# Tim23 (SD19278p), Drosophila melanogaster

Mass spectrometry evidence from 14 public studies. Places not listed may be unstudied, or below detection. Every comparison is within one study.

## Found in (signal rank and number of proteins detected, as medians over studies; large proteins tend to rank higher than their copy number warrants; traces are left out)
* flight muscle [#810 of 2200 (1 study)]
* testis [#1600 of 5700 (1 study)]
* male accessory gland [#1000 of 1500 (1 study)]
* prepupa [#2700 of 6900 (1 study)]
* head [#2600 of 5300 (3 studies, 2100 to 3700)]

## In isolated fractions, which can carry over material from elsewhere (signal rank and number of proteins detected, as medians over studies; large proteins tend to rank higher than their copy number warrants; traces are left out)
* L2-4 cells, final pellet [#400 of 3300 (1 study)]
* Kc167 cells, nucleus [#430 of 3600 (1 study)]
* L2-4 cells, membranes [#690 of 3900 (1 study)]
* embryo, nucleus [#920 of 3600 (1 study)]

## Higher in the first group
* Fl(2)d knockdown vs lacZ control knockdown [Drosophila S2R+ cells]: 3.6-fold (n=4)
* Virilizer knockdown vs lacZ control knockdown [Drosophila S2R+ cells]: 1.7-fold (n=4)

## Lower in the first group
* P. entomophila infection (16 h) vs uninfected [dissected guts of adult female Drosophila melanogaster]: 1.7-fold (n=5)
* salm knockdown vs wild type [indirect flight muscles of adult Drosophila melanogaster]: 2.2-fold (n=2)

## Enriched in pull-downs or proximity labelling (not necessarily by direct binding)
* Golgi Mgat2-TurboID vs cytosolic V5-TurboID labeling [NeutrAvidin pull-downs of biotinylated proteins from fat body of Drosophila melanogaster larvae 0 h after wing imaginal disc ablation]: 2-fold (n=3)

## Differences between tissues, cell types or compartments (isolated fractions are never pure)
* jump muscle vs flight muscle [Drosophila melanogaster]: 3.1-fold lower (n=2)